== Cdh9 (Cadherin-9) in Mus musculus ==

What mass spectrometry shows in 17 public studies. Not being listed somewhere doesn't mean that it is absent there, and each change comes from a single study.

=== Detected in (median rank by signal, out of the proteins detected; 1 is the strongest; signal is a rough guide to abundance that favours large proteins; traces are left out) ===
• frontal cortex | #1100 of 4200 (1 study)
• cerebrospinal fluid | #840 of 2200 (1 study)
• dentate gyrus | #2200 of 4700 (1 study)
• primary neurons | #4300 of 9200 (1 study)
• cortical neurons | #4400 of 8600 (1 study)
• cerebral cortex | #4000 of 6800 (4 studies, 3200 to 4900)
• hippocampus | #4000 of 5800 (3 studies, 3400 to 4600)
• striatum | #5000 of 8800 (1 study)
• brain | #5400 of 9700 (2 studies, 5100 to 5700)

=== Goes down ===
• decellularized extracellular matrix of colon from mice | DSS colitis day 10 vs healthy | 2.5× (n=5)

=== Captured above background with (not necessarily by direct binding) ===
• biotin-phenol proximity-labeled streptavidin pull-downs from AAV-infected primary mouse cortical neurons | APEX2-CDK3 proximity labeling vs control AAV | 19× (n=3)